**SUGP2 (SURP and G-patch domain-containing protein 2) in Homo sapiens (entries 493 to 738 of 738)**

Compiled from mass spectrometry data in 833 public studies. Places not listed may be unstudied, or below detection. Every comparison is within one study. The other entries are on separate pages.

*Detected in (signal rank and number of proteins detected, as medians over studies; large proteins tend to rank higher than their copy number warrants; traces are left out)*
• colorectal tumor | rank 4500 of 8000 (2 studies, 3800 to 5200)
• aortic endothelial cells | rank 4700 of 8600 (1 study)
• HUVEC | rank 4400 of 7500 (4 studies, 3900 to 4600)
• choroid plexus organoids | rank 4000 of 6300 (1 study)
• liver endothelial cells | rank 4700 of 8400 (1 study)
• colon cancer cells | rank 4000 of 6100 (1 study)
• BJ-5ta cells | rank 4100 of 6400 (1 study)
• lung endothelial cells | rank 4800 of 8500 (1 study)
• cardiac endothelial cells | rank 4700 of 8400 (1 study)
• myocardium | rank 4000 of 6000 (1 study)
• iPSC-derived macrophages | rank 5000 of 9100 (1 study)
• kidney endothelial cells | rank 4800 of 8500 (1 study)
• blood outgrowth endothelial cells | rank 4800 of 8300 (1 study)
• H441 cells | rank 4700 of 7700 (2 studies, 4400 to 5000)
• umbilical vein endothelial cells | rank 4500 of 6700 (1 study)
• endothelial colony forming cells | rank 5000 of 8300 (1 study)
• IMR-90 cells | rank 4900 of 7500 (1 study)
• head and neck squamous cell carcinoma tumor | rank 6400 of 9200 (1 study)

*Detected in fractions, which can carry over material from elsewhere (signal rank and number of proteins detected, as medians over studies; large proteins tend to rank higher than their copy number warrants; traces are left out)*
• RPE1 cells, chromatin | rank 100 of 4600 (1 study)
• HEK293 cells, chromatin | rank 200 of 4500 (1 study)
• Huh7 cells, nucleus | rank 200 of 4200 (1 study)
• HAP1 cells, nucleus | rank 220 of 2400 (1 study)
• angular gyrus, sarkosyl-insoluble fraction | rank 420 of 7500 (1 study)
• cerebral cortex, sarkosyl-insoluble fraction | rank 240 of 1800 (1 study)
• HEK293 cells, polysome fractions 9-10 | rank 350 of 2900 (1 study)
• HEK293 cells, polysome fractions 11-20 | rank 320 of 2300 (1 study)
• fetal cortex cerebroids, insoluble extracellular matrix fraction | rank 340 of 2500 (1 study)
• H1299 cells, nuclear inclusions | rank 420 of 3300 (1 study)
• frontal cortex, sarkosyl-insoluble fraction | rank 390 of 2100 (1 study)
• fetal cortex cerebroids, soluble ECM fraction | rank 450 of 2800 (1 study)
• U2OS cells, chromatin | rank 520 of 3600 (2 studies, 400 to 640)
• ARH-77 cells, cell surface | rank 440 of 2500 (1 study)
• HEK293F cells, nucleus | rank 660 of 5100 (1 study)
• brain microvessels, microvessels | rank 380 of 1600 (1 study)
• HEK293 cells, Sarkosyl-soluble fraction | rank 540 of 3300 (1 study)
• rhabdomyosarcoma cells, membranes | rank 660 of 4500 (1 study)
• fibroblasts, nucleus (Homo sapiens with Murine respirovirus) | rank 810 of 6600 (1 study)
• HEK293T cells, microsomes | rank 790 of 6400 (1 study)
• foreskin fibroblasts, nucleus | rank 700 of 4500 (1 study)
• fibroblasts, nucleus | rank 870 of 6600 (1 study)
• AMO-1 cells, cell surface | rank 560 of 2600 (1 study)
• RS4;11 cells, cell surface | rank 590 of 2600 (1 study)
• brain, sarkosyl-insoluble fraction | rank 600 of 2500 (1 study)
• HCT116 cells, nucleus | rank 680 of 2700 (1 study)
• HEK293T cells, extracellular vesicles | rank 900 of 4200 (1 study)
• HEK293 cells, nucleoplasm | rank 850 of 3400 (1 study)
• naive pluripotent stem cells, chromatin | rank 1100 of 5600 (1 study)
• iPSC-derived cortical neurons, insoluble fraction | rank 880 of 3200 (1 study)
• NB-EBC1 cells, plasma membrane | rank 1100 of 5000 (1 study)
• KBM-7 cells, chromatin | rank 940 of 3200 (1 study)
• glioblastoma cells, mitochondria-associated membranes | rank 2000 of 7500 (1 study)

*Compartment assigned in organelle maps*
• nucleus | U2OS cells, NCI-H1975 cells, NCI-H2009 cells, NCI-H727 cells, Flp-In 293 cells, HEK293 cells, SGBS adipocytes, iNeurons, CFBE41o- cells
• nucleus, including nucleolus | HCC827 cells, MCF7 cells, NCI-H322 cells, U251 cells

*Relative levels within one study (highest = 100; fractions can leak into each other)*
• biliary tract cancer cell lines 100, central nervous system cancer cell lines 64, prostate cancer cell lines 61, liver cancer cell lines 58, down to esophagus cancer cell lines 35
• MDA-MB-157 cells 100, HCC1419 cells 89, CAL-51 cells 85, HCC1143 cells 76, down to HCC38 cells 49
• HCC1599 cells 100, SUM185PE cells 94, HCC2157 cells 87, MDA-MB-468 cells 79, down to HCC1937 cells 47
• embryoid bodies 100, embryonic stem cells 66, foreskin fibroblasts 55
• RS4;11 cells cell surface 100, BEL-1 cells cell surface 55, REH cells cell surface 53, KOPN-8 cells cell surface 52, down to BV-173 cells cell surface 11
• NB4 cells 100, Kasumi-1 cells 88, SET-2 cells 84, OCI-AML3 cells 69, down to KG-1 cells 20
• G-361 cells 100, SK-MEL-1 cells 76, RPMI-7951 cells 73, A375 cells 60, down to SH-4 cells 32
• COG-LL-394h cells 100, COG-LL-402h cells 92, MHH-CALL-2 cells 84, ALL-SIL cells 84, down to DND-41 cells 38
• COR-L24 cells 100, TT cells 55, SU.86.86 cells 33, KYSE-270 cells 22
• induced pluripotent stem cells 100, iPSC-derived endothelial cells 21, HUVEC 20
• Jurkat cells 100, HEK293T cells 83, SK-N-AS cells 61, CAL-33 cells 28
• white adipose tissue 100, stromal vascular fraction 1
• Huh7 cells 100, Hep3B cells 52, SNU-182 cells 45, PLC/PRF/5 cells 41, down to HuH-1 cells 25
• SK-MEL-2 cells 100, NCI-H1975 cells 84, K562 cells 76, NCI-H2030 cells 67, down to SK-MEL-147 cells 36
• Panc 10.05 cells 100, MIA PaCa-2 cells 81, PANC-1 cells 70, SW1990 cells 43, down to AsPC-1 cells 30
• Huh7 cells 100, Hep3B cells 52, PH5CH-LTm cells 47, SNU-182 cells 45, down to PH5CM-LTb1 cells 21
• GIN8 cells 100, GIN31 cells 90, GIN28 cells 51, astrocytes 47
• OVSAHO cells 100, SK-OV-3 cells 93, CaOV3 cells 57, IGROV1 cells 55, down to KURAMOCHI cells 25
• MOLM-16 cells 100, K562 cells 56, NOMO-1 cells 31
• fractions of HEK293T cells: microsomes 100, whole 27, SEC61b-positive ER membrane vesicles 26

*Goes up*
• BT-549 triple-negative breast cancer cells vs non-tumorigenic MCF-10A cells — human BT-549 breast cancer cells vs human MCF-10A breast epithelial cells — 5x (n=9)
• day 25 vs day 0 of differentiation — human cerebral organoids derived from stem cells — 1.6x (n=4)
• cortical organoids (IDMA medium) vs undifferentiated iPSCs — 10-week cortical organoids differentiated from human induced pluripotent stem cells vs human induced pluripotent stem cells (UCLiOO017-A-1 line) — 2.8x (n=3)
• cortical organoids (BrainPhys medium) vs undifferentiated iPSCs — 10-week cortical organoids differentiated from human induced pluripotent stem cells vs human induced pluripotent stem cells (UCLiOO017-A-1 line) — 1.8x (n=3)
• cysteine vs untreated — human cultured cells — 1.7x (n=3)
• 14 days of differentiation (PBS) vs undifferentiated — human neural stem cells differentiated in culture for 14 days vs human neural stem cells in culture — 2.7x (n=3)
• 30 days of differentiation vs undifferentiated stem cells — human neocortex-derived neuroepithelial stem cell cultures — 2x (n=3)
• rosiglitazone vs solvent control — adipocytes differentiated in culture from stromal vascular fraction cells of human subcutaneous adipose tissue — 2.1x (n=7)
• embryoid bodies vs iPSCs — embryoid bodies differentiated from human hi12 iPSCs vs human hi12 induced pluripotent stem cells — 1.6x (n=3)
• embryoid body differentiation vs undifferentiated stem cells — embryoid bodies differentiated from human H9 embryonic stem cells vs human H9 embryonic stem cells — 1.5x (n=3)
• CB039 (24 h) vs DMSO — human HCT-116 colon cancer cells — 1.7x (n=4)
• CB093 (24 h) vs DMSO — human HCT-116 colon cancer cells — 1.5x (n=4)
• auxin-induced UPF1 depletion (12 h) vs DMSO — human HCT116 cells with auxin-inducible degron-tagged UPF1 — 1.8x (n=3)
• auxin-induced UPF1 depletion (15 h) vs DMSO — human HCT116 cells with auxin-inducible degron-tagged UPF1 — 1.9x (n=5)
• auxin-induced UPF1 depletion (18 h) vs DMSO — human HCT116 cells with auxin-inducible degron-tagged UPF1 — 2x (n=5)
• auxin-induced UPF1 depletion (24 h) vs DMSO — human HCT116 cells with auxin-inducible degron-tagged UPF1 — 2x (n=4)
• indisulam (24 h) vs DMSO — human HCT116 cells — 2.1x (n=6)
• chronic heat stress 39 °C for 4 days vs 37 °C, wild type — human HEK293T cells — 2x (n=3)
• chronic heat stress 39 °C for 4 days vs 37 °C, Hsp90α knockout — human HEK293T cells — 1.7x (n=3)
• chronic heat stress 39 °C for 4 days vs 37 °C, Hsp90β knockout — human HEK293T cells — 1.8x (n=3)
• Ngn2-induced neurons (18 days) vs hiPSCs — human hiPSC-derived Ngn2-induced neurons vs human hiPSCs — 4.2x (n=2)
• day 6 vs day 0 of neuronal differentiation — H9 human embryonic stem cells differentiating into induced neurons by NGN2 induction — 1.3x (n=2)
• day 10 vs day 0 of neuronal differentiation — H9 human embryonic stem cells differentiating into induced neurons by NGN2 induction — 1.5x (n=2)
• day 12 vs day 0 of neuronal differentiation — H9 human embryonic stem cells differentiating into induced neurons by NGN2 induction — 1.6x (n=2)
• 9 days of differentiation vs undifferentiated iPSCs — human iPSC-derived NGN2-induced glial-free excitatory neurons (igNeurons) differentiated from iPSCs — 2.9x (n=3)
• day 40 neurons vs undifferentiated iPSCs — human iPSC-derived NGN2-induced glial-free excitatory neurons (igNeurons) differentiated from iPSCs — 2.2x (n=3)
• day 7 of neuronal induction vs undifferentiated iPSCs — human iPSC-derived cells carrying doxycycline-inducible NGN2, cultured feeder-free — 2x (n=3)
• day 14 of neuronal induction vs undifferentiated iPSCs — human iPSC-derived cells carrying doxycycline-inducible NGN2, cultured feeder-free — 1.9x (n=3)
• iPSC 201B7 vs parental dermal fibroblasts — human induced pluripotent stem cells 201B7 vs human dermal fibroblasts HDF1388 in culture — 2.6x (n=3)
• day 3 of neuronal differentiation vs undifferentiated iPSCs — human KOLF2.1J iPSCs differentiated into neurons in culture — 1.6x (n=5)
• day 7 of neuronal differentiation vs undifferentiated iPSCs — human KOLF2.1J iPSCs differentiated into neurons in culture — 2.3x (n=5)
• day 10 of neuronal differentiation vs undifferentiated iPSCs — human KOLF2.1J iPSCs differentiated into neurons in culture — 2.2x (n=5)
• day 14 of neuronal differentiation vs undifferentiated iPSCs — human KOLF2.1J iPSCs differentiated into neurons in culture — 1.7x (n=5)
• day 21 of neuronal differentiation vs undifferentiated iPSCs — human KOLF2.1J iPSCs differentiated into neurons in culture — 1.8x (n=5)
• day 5 vs day 0 of doxycycline-induced NGN3 differentiation — human NGN3-inducible iPSC-derived neurons (NGN3m line) differentiated in culture — 3.8x (n=3)
• day 5 vs day 3 of doxycycline-induced NGN3 differentiation — human NGN3-inducible iPSC-derived neurons (NGN3m line) differentiated in culture — 2.9x (n=3)
• day 7 of differentiation vs day 0 iPSCs — human Ff-I01 iPSCs differentiated into hepatocyte-like cells in 2D culture — 1.4x (n=3)
• day 9 of differentiation vs day 0 iPSCs — human Ff-I01 iPSCs differentiated into hepatocyte-like cells in 2D culture — 1.3x (n=3)
• differentiation day 3 (72 h) vs proliferating myoblasts (day -1) — immortalized human KM155C25 skeletal muscle satellite cells — 1.4x (n=3)
• differentiation day 4 (96 h) vs proliferating myoblasts (day -1) — immortalized human KM155C25 skeletal muscle satellite cells — 1.6x (n=3)
• LNCaP prostate cancer cells vs benign RWPE-1 cells, both in MEM — human LNCaP prostate cancer cells vs human RWPE-1 benign prostate epithelial cells — 1.6x (n=3)
• day 15 of differentiation vs day 0, wild type — human LUHMES cells differentiated towards neurons in culture — 2.4x (n=3)
• large cell neuroendocrine carcinoma vs adenocarcinoma — early-stage non-small cell lung cancer tumours — 1.8x (n=10)
• TA shRNA knockdown vs wild type (10 days) — human MKL-1 Merkel cell carcinoma cells — 1.5x (n=3)
• PMA vs untreated — human MO3.13 oligodendroglial cell line — 1.6x (n=3)
• IGF1 supplementation vs none, day 5 of differentiation — primary human myotubes differentiated in culture from skeletal muscle myoblasts in serum-free medium — 1.5x (n=4)
• IGF1 supplementation vs none, day 7 of differentiation — primary human myotubes differentiated in culture from skeletal muscle myoblasts in serum-free medium — 1.5x (n=4)
• day 21 neural stem cells vs day 0 iPSCs — 3D neural stem cell spheroids derived from human SBAD2 iPSCs by neural induction vs human SBAD2 induced pluripotent stem cells — 2.8x (n=5)
• 5 uM brequinar (24 h) vs DMSO — human PaTu-8988T pancreatic cancer cells — 1.3x (n=3)
• JNJ-64619178 plus indisulam (96 h) vs DMSO — human PSN1 pancreatic cancer cells — 1.5x (n=8)
• day 3 vs day 0 of neuronal induction, 2D culture — human ReNcell neural stem cells differentiated into neurons — 1.4x (n=2)
• day 8 vs day 0 of neuronal induction, 2D culture — human ReNcell neural stem cells differentiated into neurons — 1.3x (n=2)
• day 18 vs day 0 of neuronal induction, 3D culture — human ReNcell neural stem cells differentiated into neurons — 1.3x (n=2)
• retinoic acid (7 days) vs vehicle — human SH-SY5Y neuroblastoma cells — 1.5x (n=3)
• differentiated vs undifferentiated, wild type — human SH-SY5Y neuroblastoma cells — 1.6x (n=3)
• retinoic acid in 3% FBS for 6 days vs undifferentiated — human SH-SY5Y neuroblastoma cells — 1.5x (n=3)
• 4 days vs 0 min of differentiation — human pluripotent stem cells differentiating into cerebral organoids — 1.3x (n=4)
• 8 days vs 0 min of differentiation — human pluripotent stem cells differentiating into cerebral organoids — 1.5x (n=4)
• CPSF6 knockdown vs non-silencing control, both at 32 °C — human U-2 OS osteosarcoma cells — 1.5x (n=4)
• TA shRNA knockdown vs no knockdown, both with doxycycline for 9 days — human WaGa Merkel cell carcinoma cells — 1.7x (n=3)
• TA shRNA knockdown vs wild type (10 days) — human WaGa Merkel cell carcinoma cells — 1.9x (n=3)

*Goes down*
• PeS-9 (4 µM, 48 h) vs DMSO vehicle — human 22Rv1 prostate cancer cells — 2.2x (n=3)
• auranofin vs untreated control — human A375 melanoma cells — 1.7x (n=3)
• osteogenic induction for 14 days vs growth medium (day 0), mock control cells — human ASC/TERT1 adipose-derived mesenchymal stem cells carrying an empty vector — 1.5x (n=3)
• covalent PIN1 inhibitor CL41 vs DMSO — cultured human cells — 1.4x (n=2)
• conversion into adipocyte-like cells vs non-converted fibroblasts — normal human dermal fibroblasts cultured in vitro — quantified only in Fibroblasts (n=6)
• 90 days of differentiation vs undifferentiated stem cells — human neocortex-derived neuroepithelial stem cell cultures — 1.6x (n=3)
• menadione vs untreated — human DU145 prostate cancer cells — 1.6x (n=4)
• BRG1 knockout after 8 months vs early time point — human HCT116 colorectal cancer cells — 1.4x (n=2)
• cysteine-free medium vs complete medium (24 h) — human HEK293T cells — 1.8x (n=4)
• MG132 vs DMSO in complete medium — human HEK293T cells — 1.5x (n=4)
• MG132 vs DMSO in cysteine-free medium — human HEK293T cells — 1.8x (n=4)
• 14 days on 3D PDMS scaffolds vs day 0 — CD34-positive hematopoietic stem cells from mobilized peripheral blood of healthy donors, expanded in vitro — 1.5x (n=4)
• HCMV infection (48 h) vs mock, in wild-type cells — human HFF-1 foreskin fibroblasts — 1.6x (n=4)
• HCMV infection (72 h) vs mock, in wild-type cells — human HFF-1 foreskin fibroblasts — 2x (n=4)
• HCMV infection (48 h) vs mock, in ZAP knockout cells — human HFF-1 foreskin fibroblasts — 2x (n=4)
• HCMV infection (72 h) vs mock, in ZAP knockout cells — human HFF-1 foreskin fibroblasts — 2.1x (n=4)
• MVA infection (18 h) vs mock-infected — human HFFF-TERT telomerase-immortalised foreskin fibroblasts — 1.3x (n=2)
• PHD2 and GSTP1 double knockout vs control — human HT29 colorectal cancer cells — 1.6x (n=3)
• Inflachromene (5 days) vs untreated — proliferative early-passage human IMR90 lung fibroblasts — 1.7x (n=3)
• induced hepatocytes vs iPSCs, both control — induced hepatocytes differentiated from human iPSCs in culture vs human induced pluripotent stem cells — 1.6x (n=5)
• iPSC-derived endothelial cells (day 21) vs undifferentiated iPSCs — human iPSC-derived endothelial cells vs human induced pluripotent stem cells — 4.1x (n=3)
• day 17 of differentiation vs day 0 — human induced pluripotent stem cells differentiated into keratinocytes in culture — 1.8x (n=5)
• C646 (20 µM) vs DMSO — human Jurkat T cells — quantified only in DMSO (n=3)
• chronic BRAF-inhibitor resistant vs parental, both DMSO-treated — human K029A melanoma cells — 1.4x (n=3)
• heat shock (0 h recovery) vs mock shock — NP-40-soluble proteins of human K562 cells — 1.9x (n=3)
• heat shock (1 h recovery) vs mock shock — NP-40-soluble proteins of human K562 cells — 1.7x (n=3)
• heat shock (2 h recovery) vs mock shock — NP-40-soluble proteins of human K562 cells — 1.7x (n=3)
• heat shock (3 h recovery) vs mock shock — NP-40-soluble proteins of human K562 cells — 1.6x (n=3)
• compound T (48 h) vs DMSO — human LNCaP cells — 1.6x (n=3)
• long-term estrogen-deprived (LTED) vs parental, both serum-starved and unstimulated — human MCF7 breast cancer cells — 2.1x (n=3)
• long-term estrogen-deprived (LTED) cells in their own estrogen-free medium vs parental cells in normal medium — human MCF7 breast cancer cells — 2.1x (n=3)
• long-term estrogen deprivation vs parental regular medium — human MCF7 breast cancer cells — 2.1x (n=3)
• palbociclib (7 days) vs DMSO, in serum-containing medium — human MDA-MB-231 breast cancer cells — 1.4x (n=2)
• palbociclib (7 days) vs DMSO, serum-free medium for the last 24 h — human MDA-MB-231 breast cancer cells — 1.4x (n=3)
• doxycycline-induced CDS2 knockout vs DMSO vehicle — human OMM2.5 uveal melanoma cells expressing Cas9 with a doxycycline-inducible CDS2 sgRNA — 1.3x (n=3)
• wheldone (1 µM, 24 h) vs DMSO — human OV231 ovarian cancer cells — 1.7x (n=3)
• BCL2 inhibitor (72 h) vs DMSO — human high-grade serous ovarian cancer cells — 1.6x (n=3)
• day 59 duct-like organoids vs day 13 pancreatic progenitors — pancreatic cells differentiated in vitro from human embryonic stem cell line HUES8 — 1.5x (n=3)
• ZNF217 knockout vs wild type — human RC-K8 lymphoma cell clones — 1.4x (n=4)
• 10 µM TBBPA vs DMSO (8 days) — in vitro differentiated human SGBS adipocytes — 2.6x (n=4)
• differentiation for 10 days vs undifferentiated, wild type — human SH-SY5Y neuroblastoma cells — 1.9x (n=3)
• VZV infection (48 h) vs uninfected — human SK-N-BE2 neuroblastoma cells — 1.6x (n=12)
• PMA-differentiated M0 macrophages vs undifferentiated THP-1 monocytes — PMA-differentiated human THP-1 macrophages vs human THP-1 cells — 1.8x (n=3)
• 32 °C vs 37 °C in non-silencing control cells — human U-2 OS osteosarcoma cells — 2.2x (n=4)
• 32 °C vs 37 °C in CPSF6 knockdown cells — human U-2 OS osteosarcoma cells — 1.5x (n=4)
• aging vs control — human WI-38 fibroblast cells — 1.8x

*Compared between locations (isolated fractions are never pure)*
• nucleus vs cytosol, resting cells — Homo sapiens CD4+ T cells — 8x higher (n=3)
• nucleus vs cytoplasm in mock-infected cells — Homo sapiens cultured cells — 140x higher (n=4)
• FOXJ1-positive vs FOXJ1-negative epithelium — laser-microdissected epithelial cells from human fallopian tube lesions and high-grade serous carcinoma — 1.8x higher (n=25)
• foreskin fibroblasts vs HS980 embryonic stem cells — Homo sapiens — 1.3x lower (n=3)
• nuclear vs cytoplasmic fraction, mock-infected — Homo sapiens foreskin fibroblasts — quantified only in Nucleus mock (n=3)
• immortalized HCMEC/D3 cells vs primary HBMVEC — Homo sapiens — 1.7x higher (n=3)
• nuclear fraction vs cytoplasmic fraction — Homo sapiens HEK293F cells — quantified only in nucleus input (n=4)
• microsomes vs cell lysate — human HEK293T cells expressing cleavable epitope-tagged REEP5 — 2x higher (n=3)
• microsomes vs cell lysate — human HEK293T cells expressing cleavable epitope-tagged SEC61b — 3.3x higher (n=3)
• HUVECs vs iPSCs — Homo sapiens — 4.7x lower (n=3)
• neurites vs somata, wild-type ZNF804A — Homo sapiens iPSC-derived cortical neurons — 2.4x lower (n=5)
• KURAMOCHI vs OVSAHO cells — Homo sapiens — 3.7x lower (n=6)
• KURAMOCHI vs CAOV3 cells — Homo sapiens — 2.3x lower (n=6)
• nucleus vs cytosol — human neural stem cells — 1.9x higher (n=4)
• hSYN1::dTomato+ neurons vs SOX2::EGFP+ progenitors at day 40 — Homo sapiens — 1.4x higher (n=3)
• islets vs exocrine tissue, non-pregnant — Homo sapiens — 2x higher (n=6)
• RKO cells vs iPSCs — Homo sapiens — 1.5x higher (n=3)
• RS4;11 B-ALL cells vs EBV B lymphoblastoid cells — Homo sapiens cell surface — 4x higher (n=3)

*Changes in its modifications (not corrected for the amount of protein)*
• S1032 phosphorylation (Q8IX01): USP7 inhibitor (2 h) vs untreated — human retinal pigment epithelial cells — 2x higher (n=3)
• S1032 phosphorylation (Q8IX01): USP7 inhibitor (4 h) vs untreated — human retinal pigment epithelial cells — 2.7x higher (n=2)
• S1032 phosphorylation (Q8IX01): okadaic acid vs untreated — human retinal pigment epithelial cells — 4.7x higher (n=3)
• S114 phosphorylation (Q8IX01): kinase-dead DYRK1A(K188R)-SFB vs wild-type DYRK1A-SFB overexpression — human RPE-1 retinal pigment epithelial cells — 1.9x higher (n=4)
• S224 phosphorylation (Q8IX01): vvDD-IL2 vaccinia virus infection vs mock — human PANC-1 pancreatic carcinoma cells — 1.9x lower (n=4)
• S277 phosphorylation (Q8IX01): orthochromatic stage vs polychromatophilic stage — FACS-sorted erythroid cells from in vitro differentiation of human CD34+ hematopoietic stem and progenitor cells — 2.2x higher (n=4)
• S277 phosphorylation (Q8IX01): cisplatin for 24 h vs untreated, V5-CT45 cells — human OVCAR5 ovarian cancer cells — 1.6x lower (n=4)
• S277 phosphorylation (Q8IX01): DYRK1A(WT)-SFB overexpression vs parental — human RPE-1 retinal pigment epithelial cells — 1.5x higher (n=4)
• S277 phosphorylation (Q8IX01): kinase-dead DYRK1A(K188R)-SFB vs wild-type DYRK1A-SFB overexpression — human RPE-1 retinal pigment epithelial cells — 1.7x lower (n=4)
• S277 phosphorylation (Q8IX01): 4 days vs 0 min of differentiation — human pluripotent stem cells differentiating into cerebral organoids — 1.8x higher (n=4)
• S277 phosphorylation (Q8IX01): 8 days vs 0 min of differentiation — human pluripotent stem cells differentiating into cerebral organoids — 2.1x higher (n=4)
• S315 phosphorylation (Q8IX01): HBSS starvation (1 h) vs fed DMEM — human A549 cells — 2.4x higher (n=6)
• S315 phosphorylation (Q8IX01): 30 min anti-IgM stimulation vs unstimulated, both with DMSO solvent — human BL-2 Burkitt lymphoma cells — 1.5x higher (n=2)
• S315 phosphorylation (Q8IX01): 10% serum (10 min) vs untreated — human cardiac myocytes (HCM) in culture — 2.2x higher (n=4)
• S315 phosphorylation (Q8IX01): 10% serum (10 min) vs untreated — human DLD-1 cells — 7.2x higher (n=4)
• S315 phosphorylation (Q8IX01): 10% serum (10 min) vs untreated — human HaCaT cells — 4.8x higher (n=4)
• S315 phosphorylation (Q8IX01): Salmonella infection (30 min) vs uninfected — human HCT116 cells — 3.8x higher (n=3)
• S315 phosphorylation (Q8IX01): Salmonella infection for 2 h vs 30 min — human HCT116 cells — 2.7x lower (n=3)
• S315 phosphorylation (Q8IX01): long-term estrogen-deprived (LTED) vs parental, both serum-starved and unstimulated — human MCF7 breast cancer cells — 5x lower (n=3)
• S315 phosphorylation (Q8IX01): 10% serum (10 min) vs untreated — human MIA PaCa-2 cells — 3.3x higher (n=4)
• S315 phosphorylation (Q8IX01): 10% serum (10 min) vs untreated — human ML-1 cells — 2x higher (n=4)
• S315 phosphorylation (Q8IX01): cisplatin for 24 h vs untreated, V5 control cells — human OVCAR5 ovarian cancer cells — quantified only in V5 untreated (n=4)
• S315 phosphorylation (Q8IX01): SCF (8 min) vs untreated — human skin-derived mast cells cultured from skin — 3.6x higher (n=3)
• S315 phosphorylation (Q8IX01): SCF (30 min) vs untreated — human skin-derived mast cells cultured from skin — 3x higher (n=3)
• S315 phosphorylation (Q8IX01): SCF (8 min) vs untreated — human skin-derived mast cells cultured from foreskin tissue — 3.6x higher (n=3)
• S315 phosphorylation (Q8IX01): SCF (30 min) vs untreated — human skin-derived mast cells cultured from foreskin tissue — 3x higher (n=3)
• S572 phosphorylation (Q8IX01): vvDD-IL2 vaccinia virus infection vs mock — human PANC-1 pancreatic carcinoma cells — 1.5x higher (n=4)
• S573 phosphorylation (Q8IX01): glucagon vs vehicle — human hepatocellular carcinoma cells, phosphopeptide-enriched — quantified only in glucagon (n=4)
• S573 phosphorylation (Q8IX01): cisplatin for 24 h vs untreated, V5-CT45 cells — human OVCAR5 ovarian cancer cells — 2x lower (n=4)
• S573 phosphorylation (Q8IX01): DYRK1B-SFB overexpression (doxycycline, 36 h) vs DYRK1B control line — human RPE1 epithelial cells — 1.7x lower (n=2)
• S573 phosphorylation (Q8IX01): kinase-dead DYRK1A(K188R)-SFB vs wild-type DYRK1A-SFB overexpression — human RPE-1 retinal pigment epithelial cells — 1.4x lower (n=4)
• S573 phosphorylation (Q8IX01): 4 days vs 0 min of differentiation — human pluripotent stem cells differentiating into cerebral organoids — 1.6x higher (n=4)
• S573 phosphorylation (Q8IX01): 8 days vs 0 min of differentiation — human pluripotent stem cells differentiating into cerebral organoids — 1.8x higher (n=4)
• S757 phosphorylation (Q8IX01): 10% serum (10 min) vs untreated — human cardiac myocytes (HCM) in culture — 1.8x lower (n=4)
• S757 phosphorylation (Q8IX01): 10 µM L41 (72 h) vs untreated — human U251 glioblastoma cells — 1.8x higher (n=4)
• S773 phosphorylation (Q8IX01): SCF (8 min) vs untreated — human skin-derived mast cells cultured from skin — 1.6x higher (n=3)
• S773 phosphorylation (Q8IX01): SCF (8 min) vs untreated — human skin-derived mast cells cultured from foreskin tissue — 1.6x higher (n=3)
• S887 phosphorylation (Q8IX01): 10 µM L41 (72 h) vs untreated — human U251 glioblastoma cells — 2.2x higher (n=4)
• S96 phosphorylation (Q8IX01): 10% serum (10 min) vs untreated — human BT-474 cells — 3.4x higher (n=4)
• S96 phosphorylation (Q8IX01): 10% serum (10 min) vs untreated — human cardiac myocytes (HCM) in culture — 4.3x higher (n=4)
• S96 phosphorylation (Q8IX01): 10% serum (10 min) vs untreated — human DLD-1 cells — 14x higher (n=4)
• S96 phosphorylation (Q8IX01): 10% serum (10 min) vs untreated — human MIA PaCa-2 cells — 3.2x higher (n=4)
• S96 phosphorylation (Q8IX01): 10% serum (10 min) vs untreated — human ML-1 cells — 9.5x higher (n=4)
• T7 phosphorylation (Q8IX01): 10% serum (10 min) vs untreated — human BT-474 cells — 130x higher (n=4)
• T7 phosphorylation (Q8IX01): 10% serum (10 min) vs untreated — human cardiac myocytes (HCM) in culture — 33x higher (n=4)
• T7 phosphorylation (Q8IX01): 10% serum (10 min) vs untreated — human DLD-1 cells — 6x higher (n=4)
• T7 phosphorylation (Q8IX01): 10% serum (10 min) vs untreated — human HaCaT cells — 15x higher (n=4)
• T7 phosphorylation (Q8IX01): vvDD-IL2 vaccinia virus infection vs mock — human PANC-1 pancreatic carcinoma cells — 1.7x higher (n=4)